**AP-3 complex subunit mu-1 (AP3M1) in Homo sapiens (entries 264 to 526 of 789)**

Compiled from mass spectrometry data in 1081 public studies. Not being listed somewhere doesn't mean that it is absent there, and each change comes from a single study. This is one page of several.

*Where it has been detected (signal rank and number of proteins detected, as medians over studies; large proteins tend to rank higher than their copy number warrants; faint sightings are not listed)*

- renal proximal tubular epithelial cells (Homo sapiens with BK polyomavirus) [rank 2200 of 7500 (1 study)]
- WPMY-1 cells [rank 1400 of 3100 (1 study)]
- iPSC-derived neural cells [rank 2300 of 8300 (1 study)]
- SNU-387 cells [rank 2000 of 6300 (2 studies, 1400 to 2700)]
- patient-derived glioblastoma cells [rank 1600 of 4100 (1 study)]
- glioblastoma stem cells [rank 1500 of 3400 (1 study)]
- temporal lobe [rank 1600 of 3800 (1 study)]
- T-ALL cells [rank 2200 of 7500 (1 study)]
- A549-hACE2 cells [rank 2100 of 6700 (1 study)]
- H441 cells [rank 2300 of 7700 (2 studies, 1800 to 2700)]
- iPSC-derived midbrain dopaminergic neurons [rank 2100 of 6800 (2 studies, 2000 to 2200)]
- OE19 cells [rank 1500 of 3200 (1 study)]
- kidney tubular epithelial cells [rank 2500 of 9200 (1 study)]
- peripheral blood mononuclear cells [rank 2000 of 6100 (4 studies, 1500 to 3300)]
- pelvis [rank 1900 of 5400 (1 study)]
- epidermis of skin equivalent [rank 1600 of 3700 (1 study)]
- monocyte-derived mature dendritic cells (Homo sapiens with Human alphaherpesvirus 1) [rank 1600 of 3900 (1 study)]
- monocyte-derived mature dendritic cells (Homo sapiens with Human alphaherpesvirus 2) [rank 1600 of 3900 (1 study)]
- astrocytes [rank 1600 of 4000 (3 studies, 1600 to 2500)]
- MIA PaCa-2 cells [rank 1900 of 5600 (8 studies, middle half 1900 to 2300)]
- pancreatic islets [rank 1800 of 4700 (3 studies, 1700 to 2200)]
- MOLM-13 cells [rank 2000 of 5800 (3 studies, 1600 to 2400)]
- Hs 578T cells [rank 2000 of 5600 (2 studies, 1400 to 2500)]
- MKL-1 cells (Homo sapiens with Merkel cell polyomavirus) [rank 1600 of 3900 (1 study)]
- jejunal enterocytes [rank 2000 of 6200 (1 study)]
- iPSC-derived astrocytes (Homo sapiens with JC polyomavirus) [rank 2300 of 7600 (1 study)]
- liver metastasis [rank 2200 of 7000 (1 study)]
- blood neutrophils [rank 1700 of 4000 (7 studies, 1000 to 1900)]
- pancreatic tumor epithelium [rank 1500 of 3200 (1 study)]
- SaOS-2 cells [rank 1900 of 5400 (2 studies, 1900 to 2000)]
- MCF-7 cells [rank 1900 of 5200 (24 studies, middle half 1700 to 2500)]
- bronchial epithelial cells (Homo sapiens with Severe acute respiratory syndrome coronavirus 2) [rank 1900 of 5400 (1 study)]
- bronchial epithelial cells [rank 2000 of 5500 (1 study)]
- SK-N-BE(2) cells (Homo sapiens with Human alphaherpesvirus 3) [rank 2000 of 5600 (1 study)]
- HaCaT cells [rank 2200 of 7100 (4 studies, 1800 to 2700)]
- HMy2.C1R cells [rank 2300 of 7700 (1 study)]
- medulloblastoma [rank 2300 of 7700 (2 studies, 2300 to 2400)]
- MEG-01 cells [rank 2300 of 7300 (2 studies, 2000 to 2500)]
- RPE1 cells [rank 1600 of 3800 (4 studies, 1300 to 2300)]
- RPMI-8226 cells [rank 2100 of 6200 (2 studies, 1500 to 2700)]
- KM12SM cells [rank 2200 of 6700 (1 study)]
- NCI-H1975 cells [rank 2000 of 5500 (2 studies, 1200 to 2700)]
- cerebral organoids [rank 2200 of 6800 (5 studies, 1500 to 3500)]
- endothelial colony forming cells [rank 2400 of 8300 (1 study)]
- white matter [rank 2200 of 6900 (1 study)]
- esophagus [rank 2100 of 5800 (3 studies, 1000 to 2400)]
- CHLA-266 cells [rank 1400 of 2700 (1 study)]
- HepG2 cells [rank 2100 of 6200 (19 studies, middle half 2000 to 2400)]
- stratum corneum [rank 1600 of 3500 (1 study)]
- A1847 cells [rank 1800 of 4400 (1 study)]
- HFFF-TERT fibroblasts (Homo sapiens with Human betaherpesvirus 5) [rank 2300 of 7000 (2 studies, 1900 to 2600)]
- A549-hACE2 cells (Homo sapiens with Severe acute respiratory syndrome coronavirus 2) [rank 2200 of 6700 (1 study)]
- K562 cells [rank 2100 of 6000 (22 studies, middle half 1700 to 2800)]
- C3A cells [rank 1600 of 3400 (1 study)]
- H9 embryonic stem cells [rank 1800 of 4600 (1 study)]
- PeTa cells [rank 1600 of 3700 (1 study)]
- ARPE-19 cells [rank 2200 of 6600 (2 studies, 1800 to 2600)]
- enteroids [rank 2200 of 6300 (1 study)]
- appendix [rank 1200 of 2000 (1 study)]
- olfactory neuroepithelial cells [rank 1500 of 2900 (1 study)]
- glioblastoma cells [rank 2300 of 6800 (4 studies, 1300 to 3100)]
- MelJuSo cells [rank 1900 of 5000 (2 studies, 1500 to 2300)]
- SW48 cells [rank 1600 of 3400 (1 study)]
- prostate cancer cells [rank 2100 of 5800 (2 studies, 1200 to 3000)]
- neuroblastoma cells [rank 1400 of 2700 (2 studies, 930 to 1900)]
- BJ-5ta cells [rank 2200 of 6400 (1 study)]
- BT-549 cells [rank 2100 of 5900 (4 studies, 1100 to 2400)]
- MDA-MB-415 cells [rank 1800 of 4000 (1 study)]
- iPSC-derived cardiomyocytes [rank 2200 of 6200 (5 studies, 1600 to 2700)]
- SW620 cells [rank 2300 of 6700 (4 studies, 1800 to 3400)]
- A549 cells [rank 2200 of 6400 (25 studies, middle half 1600 to 2600)]
- LPS141 cells [rank 2300 of 6600 (1 study)]
- SU.86.86 cells [rank 2500 of 7900 (1 study)]
- A673 cells [rank 2100 of 5900 (2 studies, 1400 to 2800)]
- teratoma [rank 1600 of 3400 (1 study)]
- SW1990 cells [rank 2300 of 7000 (1 study)]
- RD cells (Homo sapiens with Enterovirus A71) [rank 1400 of 2600 (1 study)]
- iPSC-derived cardiomyocyte differentiation culture [rank 1800 of 4400 (1 study)]
- SK-N-SH cells (Homo sapiens with West Nile virus) [rank 1600 of 3200 (1 study)]
- ML-2 cells [rank 2100 of 5800 (1 study)]
- PNT1A cells [rank 2000 of 5300 (1 study)]
- LN-229 cells [rank 1500 of 2900 (1 study)]
- OVSAHO cells [rank 2000 of 5000 (1 study)]
- naive T cells [rank 2100 of 5400 (1 study)]
- BT12 cells [rank 1400 of 2400 (1 study)]
- SK-N-SH cells (Homo sapiens with Japanese encephalitis virus) [rank 1600 of 3200 (1 study)]
- iPSC-derived myoblasts [rank 2100 of 5700 (1 study)]
- leukemic stem/progenitor cells [rank 2500 of 7800 (1 study)]
- 3D bone model [rank 1600 of 3300 (1 study)]
- granulosa cells [rank 1900 of 4600 (3 studies, 1500 to 2000)]
- glioblastoma primary cells [rank 1600 of 3200 (1 study)]
- synovial membrane [rank 2400 of 7000 (1 study)]
- adipose-derived stem cells [rank 1600 of 3100 (1 study)]
- H1299 cells [rank 2400 of 7300 (3 studies, 1800 to 3400)]
- urothelial tumoroids [rank 1800 of 3800 (1 study)]
- mature monocyte-derived dendritic cells (Homo sapiens with human herpesvirus 1) [rank 1800 of 3800 (1 study)]
- pancreatic stellate cells [rank 1900 of 4200 (1 study)]
- midbrain organoids [rank 1900 of 4400 (2 studies, 1400 to 2400)]
- A375 cells [rank 2200 of 6000 (13 studies, middle half 2000 to 2500)]
- skin-derived mast cells [rank 1800 of 4100 (1 study)]
- keratinocytes [rank 1800 of 4100 (6 studies, 1500 to 3000)]
- mobilized peripheral blood CD34+ cells [rank 2600 of 8300 (1 study)]
- coronary artery smooth muscle cells [rank 1700 of 3600 (2 studies, 1400 to 2100)]
- Caco-2 cells [rank 2000 of 4900 (6 studies, 1400 to 3700)]
- Capan-2 cells [rank 2000 of 4900 (1 study)]
- A549-ACE2 cells (Homo sapiens with Severe acute respiratory syndrome-related coronavirus) [rank 2200 of 5700 (1 study)]
- SCC61 cells [rank 1700 of 3300 (1 study)]
- A549 cells (Homo sapiens with Influenza B virus) [rank 2100 of 5300 (1 study)]
- OCI-AML5 cells [rank 2200 of 5900 (1 study)]
- OE33 cells [rank 2100 of 5500 (1 study)]
- CD34+ bone marrow cells [rank 1900 of 4100 (1 study)]
- Calu-3 cells [rank 2500 of 7400 (2 studies, 1700 to 3300)]
- sonicate fluid [rank 1500 of 2700 (1 study)]
- H460 cells [rank 2400 of 6500 (1 study)]
- A549-ACE2 cells [rank 2200 of 5700 (3 studies, 2100 to 3000)]
- jejunal enteroids [rank 2400 of 6700 (1 study)]
- BLM cells [rank 2600 of 7700 (1 study)]
- Burkitt lymphoma tumor [rank 2000 of 4900 (1 study)]
- AML blasts [rank 2200 of 5800 (2 studies, 1800 to 2600)]
- head and neck squamous cell carcinoma tumor [rank 2800 of 9200 (1 study)]
- LN-18 cells [rank 1400 of 2300 (1 study)]
- lung [rank 2200 of 5800 (5 studies, 1500 to 2700)]
- DLD-1 cells [rank 1900 of 4200 (8 studies, middle half 1700 to 2000)]
- RCC4 cells [rank 2300 of 6300 (1 study)]
- NUGC cells [rank 1400 of 2200 (1 study)]
- pancreatic β-like cell spheroids [rank 1400 of 2400 (1 study)]
- pancreatic tumor stroma [rank 1300 of 1900 (1 study)]
- BT-20 cells [rank 2300 of 6000 (2 studies, 1600 to 2900)]
- skin mast cells [rank 1600 of 2900 (1 study)]
- HPAF-II cells [rank 2100 of 4900 (1 study)]
- colon [rank 2000 of 4600 (4 studies, 1700 to 2800)]
- BE(2)-C cells [rank 2500 of 7400 (1 study)]
- pancreatic tumor [rank 2600 of 7600 (3 studies, 1500 to 3000)]
- Huh7 cells [rank 2500 of 7400 (9 studies, middle half 2000 to 3000)]
- MM.1S cells [rank 2300 of 5900 (7 studies, 1400 to 3000)]
- Mono-Mac-6 cells [rank 2300 of 6000 (1 study)]
- PL-21 cells [rank 2300 of 5700 (1 study)]
- iPSC-derived astrocytes [rank 2500 of 6800 (4 studies, 1900 to 3000)]
- GSC456 glioblastoma stem cells [rank 2500 of 7000 (1 study)]
- 143B cells [rank 2000 of 4500 (1 study)]
- adipose tissue mast cells [rank 1600 of 3000 (1 study)]
- adrenal medulla [rank 1500 of 2400 (1 study)]
- foreskin fibroblasts [rank 2100 of 5100 (2 studies, 1500 to 2800)]
- MKN cells [rank 1400 of 2200 (1 study)]
- Hep3B2.1-7 cells [rank 2400 of 6600 (1 study)]
- SK-N-SH cells [rank 1700 of 3300 (1 study)]
- Ewing sarcoma cells [rank 2600 of 7300 (1 study)]
- luminal progenitor cells [rank 2300 of 5800 (1 study)]
- colon mucosa [rank 2000 of 4200 (3 studies, 1600 to 2500)]
- HMEC-1 cells [rank 1700 of 3300 (1 study)]
- iPSC-derived cortical neurons [rank 2200 of 5500 (2 studies, 1500 to 3000)]
- OPM-2 cells [rank 2700 of 8100 (1 study)]
- colorectal tumor [rank 2200 of 5100 (4 studies, 1400 to 2500)]
- iris [rank 1600 of 2800 (1 study)]
- 293T cells (Homo sapiens with Severe acute respiratory syndrome coronavirus 2) [rank 2600 of 7600 (1 study)]
- iPS cells [rank 1900 of 3800 (4 studies, 1400 to 2100)]
- AC16 cells [rank 2400 of 6500 (2 studies, 1900 to 2900)]
- ovarian tumor [rank 2600 of 7300 (3 studies, 2000 to 2900)]
- pheochromocytoma cells [rank 1800 of 3600 (1 study)]
- skin [rank 2000 of 4200 (6 studies, 1300 to 3200)]
- MDA-MB-231 cells [rank 2100 of 4900 (30 studies, middle half 1700 to 2400)]
- prostate cancer organoids [rank 2600 of 7100 (1 study)]
- differentiated neural progenitor cells [rank 2300 of 5900 (1 study)]
- neural progenitor cells [rank 2600 of 7300 (3 studies, 2400 to 2700)]
- A549-ACE2 cells (Homo sapiens with Severe acute respiratory syndrome coronavirus 2) [rank 2300 of 5700 (3 studies, 2100 to 2900)]
- BT40 cells [rank 2100 of 4600 (1 study)]
- 2102Ep cells [rank 1700 of 3200 (1 study)]
- 1BR3-hTERT cells [rank 2600 of 7400 (1 study)]
- colon goblet cells [rank 2500 of 6800 (1 study)]
- neutrophils [rank 1700 of 3100 (4 studies, 1200 to 2100)]
- 22Rv1 cells [rank 2400 of 6000 (5 studies, 1100 to 4400)]
- HK-2 cells [rank 2100 of 4600 (2 studies, 1800 to 2400)]
- activated CD4+ T cells [rank 1800 of 3400 (1 study)]
- cancer cell lines [rank 2600 of 6900 (2 studies, 2100 to 3000)]
- osteoblasts [rank 2600 of 7100 (1 study)]
- NALM-6 cells [rank 2800 of 8100 (1 study)]
- 293T cells [rank 2300 of 5400 (2 studies, 1900 to 2700)]
- MUTZ-3 cells [rank 2000 of 4200 (1 study)]
- patient-derived tumoroids [rank 2500 of 6600 (1 study)]
- sputum [rank 1600 of 2600 (1 study)]
- EOL-1 cells [rank 2400 of 5900 (1 study)]
- temporal cortex [rank 2200 of 4800 (2 studies, 2000 to 2300)]
- pluripotent stem cells [rank 2300 of 5600 (1 study)]
- C1R cells [rank 1500 of 2200 (1 study)]
- jejunal mucosa [rank 2500 of 6400 (1 study)]
- kidney organoids [rank 2000 of 4200 (1 study)]
- Flp-In T-REx 293 cells [rank 2800 of 8300 (1 study)]
- bone marrow plasma cells [rank 2200 of 4900 (2 studies, 1900 to 2500)]
- NT2-D1 cells [rank 2200 of 4800 (1 study)]
- LGG275 astrocytoma cells [rank 2300 of 5300 (1 study)]
- cholangiocytes [rank 2700 of 7500 (1 study)]
- stem cell-derived cardiomyocyte aggregates [rank 2000 of 4000 (1 study)]
- proximal tubular epithelial cells [rank 2500 of 6400 (1 study)]
- cartilage chondrocytes [rank 1700 of 3100 (1 study)]
- ovarian carcinoma [rank 2100 of 4400 (1 study)]
- SIG-M5 cells [rank 2400 of 5800 (1 study)]
- SW480 cells [rank 2700 of 7400 (6 studies, 2400 to 4000)]
- colon organoids [rank 2300 of 5400 (2 studies, 1900 to 2800)]
- OCI-Ly1 cells [rank 2800 of 7900 (1 study)]
- OCI-AML3 cells [rank 2300 of 5100 (2 studies, 1900 to 2600)]
- thoracic aorta [rank 2600 of 6800 (1 study)]
- ovarian clear cell carcinoma cells [rank 2500 of 6100 (1 study)]
- hTERT-BJ-5ta fibroblasts [rank 1500 of 2300 (1 study)]
- KGN cells [rank 2000 of 4100 (3 studies, 1500 to 2400)]
- NCI-H23 cells [rank 2500 of 6100 (2 studies, 2300 to 2700)]
- melanoma [rank 2700 of 7300 (3 studies, 1800 to 3300)]
- primary hepatocytes [rank 2300 of 5400 (2 studies, 1900 to 2800)]
- U937 cells [rank 2400 of 5800 (5 studies, 1400 to 2700)]
- parietal cortex [rank 1900 of 3700 (1 study)]
- HFFF2 cells [rank 2600 of 6700 (1 study)]
- A431 cells [rank 2500 of 6200 (4 studies, 1600 to 3800)]
- neuroepithelial stem cells [rank 1800 of 3200 (1 study)]
- SK-HEP-1 cells [rank 1900 of 3600 (1 study)]
- colon cancer cells [rank 2500 of 6100 (1 study)]
- MM6 cells [rank 2500 of 5900 (1 study)]
- triple-negative breast cancer cells [rank 1500 of 2300 (1 study)]
- OKF6/TERT1 cells [rank 2100 of 4100 (1 study)]
- HFFF2 cells (Homo sapiens with Human betaherpesvirus 5) [rank 2700 of 6800 (1 study)]
- cerebellum [rank 2000 of 3900 (1 study)]
- Hs 766T cells [rank 1700 of 2700 (1 study)]
- BJ fibroblasts [rank 1600 of 2500 (1 study)]
- brain [rank 2300 of 4900 (4 studies, 2000 to 2400)]
- Kasumi-1 cells [rank 2300 of 5200 (2 studies, 2300 to 2400)]
- placental villi (Homo sapiens with Zika virus) [rank 1800 of 3200 (1 study)]
- bone marrow mesenchymal stem cells [rank 2000 of 4000 (3 studies, 910 to 2500)]
- KG-1a cells [rank 2500 of 6000 (1 study)]
- hCMEC/D3 cells [rank 2400 of 5500 (2 studies, 1900 to 2900)]
- AC16 cells (Homo sapiens with Severe acute respiratory syndrome coronavirus 2) [rank 2200 of 4400 (1 study)]
- brainstem organoids [rank 1800 of 3000 (1 study)]
- KYSE-270 cells [rank 3000 of 8300 (1 study)]
- HT-1080 cells [rank 2300 of 5000 (5 studies, 1500 to 2600)]
- MEL202 R625G-DEG cells [rank 2900 of 7900 (1 study)]
- frontal cortex [rank 2100 of 4100 (3 studies, 1800 to 2300)]
- ACH-3P cells [rank 1700 of 2600 (1 study)]
- fibroblasts (Homo sapiens with Murine respirovirus) [rank 2800 of 7300 (1 study)]
- CaOV3 cells [rank 2400 of 5000 (1 study)]
- HFE145 cells [rank 1600 of 2400 (1 study)]
- OVCAR-3 cells [rank 3100 of 8700 (2 studies, 2400 to 3800)]
- NCI-H929 cells [rank 3100 of 8500 (1 study)]
- induced regulatory T cells [rank 2000 of 3500 (1 study)]
- trophectoderm-like cells [rank 3100 of 8600 (1 study)]
- CD4+CCR6+ T cells [rank 2400 of 5000 (1 study)]
- Caco-2 cells (Homo sapiens with Severe acute respiratory syndrome coronavirus 2) [rank 2400 of 5200 (3 studies, 2200 to 2600)]
- placental villi [rank 1900 of 3200 (1 study)]
- urinary bladder [rank 2300 of 4600 (1 study)]
- KG-1 cells [rank 2600 of 6000 (1 study)]
- giant cell tumor of bone cells [rank 2800 of 7000 (1 study)]
- exocrine pancreas parenchyma [rank 1700 of 2500 (1 study)]
- Huh7 cells (Homo sapiens with Severe acute respiratory syndrome coronavirus 2) [rank 3000 of 7600 (1 study)]
- heart [rank 2200 of 4200 (1 study)]
- vertebra [rank 2600 of 5700 (1 study)]
- lung tumor [rank 2600 of 5700 (4 studies, 1200 to 3500)]
- LNCaP cells [rank 2700 of 6400 (4 studies, 1700 to 3600)]
- iPSC-derived podocytes [rank 2000 of 3400 (1 study)]
- HepaRG cells [rank 1700 of 2400 (1 study)]
- Ewing sarcoma xenograft tumors (Homo sapiens with Mus musculus) [rank 2600 of 5600 (1 study)]
- Jurkat cells [rank 2800 of 6800 (11 studies, middle half 2400 to 3400)]
- ChiPS4 cells [rank 2100 of 3900 (1 study)]
- colorectal adenoma [rank 2700 of 6300 (2 studies, 2200 to 3300)]
- RKO cells [rank 2600 of 5600 (6 studies, 1800 to 3300)]
- CD8+ T cell clones [rank 1800 of 2800 (1 study)]
- myotubes [rank 1700 of 2500 (3 studies, 1100 to 2200)]
- LS174T cells [rank 2400 of 4700 (2 studies, 1800 to 3000)]